== Pseudomonas aeruginosa PA14_58080 – Putative carbon-nitrogen hydrolase ==

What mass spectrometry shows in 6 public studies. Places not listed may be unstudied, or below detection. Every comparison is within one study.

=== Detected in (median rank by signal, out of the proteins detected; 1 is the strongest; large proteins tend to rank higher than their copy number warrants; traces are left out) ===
  pellicle biofilm	rank 700 of 1800 (1 study)
  cultured cells	rank 1100 of 2700 (5 studies, 640 to 1600)

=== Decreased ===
  Pseudomonas aeruginosa UCBPP-PA14 cells in MOPS minimal medium; nutrient-replete growth vs 48 h nitrogen starvation: 3.7-fold (n=4)
  Pseudomonas aeruginosa PA14 liquid cultures; 3 h vs 1 h of growth: 2.4-fold (n=4)